## HER2-directed photoproximity labelling on human SK-BR-3 breast cancer cells: trastuzumab–PEG12–deazaflavin versus a non-targeting IgG conjugate

SK-BR-3 is a human breast cancer cell line that carries an amplified HER2 (ERBB2) gene and displays large amounts of the receptor on its surface. Live cells were coated with trastuzumab, an antibody against HER2, carrying a deazaflavin photocatalyst on a PEG12 linker, then bathed in diazirine-biotin and lit with blue light. The excited catalyst activates nearby diazirines, which tag proteins close to the antibody with biotin, and these proteins were captured on streptavidin beads. The control used the same catalyst on a non-binding IgG, which shows the background labelling that occurs without targeting.

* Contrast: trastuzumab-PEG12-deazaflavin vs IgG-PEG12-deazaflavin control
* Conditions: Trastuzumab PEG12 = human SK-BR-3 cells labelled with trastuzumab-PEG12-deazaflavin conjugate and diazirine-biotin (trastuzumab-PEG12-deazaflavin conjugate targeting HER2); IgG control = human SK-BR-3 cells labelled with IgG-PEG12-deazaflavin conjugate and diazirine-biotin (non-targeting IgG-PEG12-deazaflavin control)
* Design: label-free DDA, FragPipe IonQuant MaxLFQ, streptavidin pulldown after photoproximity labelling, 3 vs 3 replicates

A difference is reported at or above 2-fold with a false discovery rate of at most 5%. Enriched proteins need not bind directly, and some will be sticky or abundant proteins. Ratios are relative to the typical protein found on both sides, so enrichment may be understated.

Of 898 proteins tested, 5 were enriched.

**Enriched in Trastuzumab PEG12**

| gene | protein id | description | fold | replicates agreeing | q |
| --- | --- | --- | --- | --- | --- |
| ERBB2 | P04626 | Receptor tyrosine-protein kinase erbB-2 | 6× | 3/3 | 0.0004 |
| BCAM | P50895 | Basal cell adhesion molecule | 3× | 3/3 | 0.04 |
| SPINT1 | O43278 | Kunitz-type protease inhibitor 1 | 2.2× | 3/3 | 0.04 |
| MGST3 | O14880 | Glutathione S-transferase 3, mitochondrial | 2.2× | 3/3 | 0.04 |
| SUSD2 | Q9UGT4 | Sushi domain-containing protein 2 | 2× | 3/3 | 0.04 |

HER2 itself is the most strongly enriched protein, as expected if labelling concentrates around the antibody's target. Three of the other four hits, BCAM, SPINT1 and SUSD2, are cell-surface proteins, which fits labelling of the receptor's extracellular neighbourhood; MGST3 is an intracellular membrane enzyme. Proximity labelling marks proteins that are close by, not necessarily ones bound to HER2.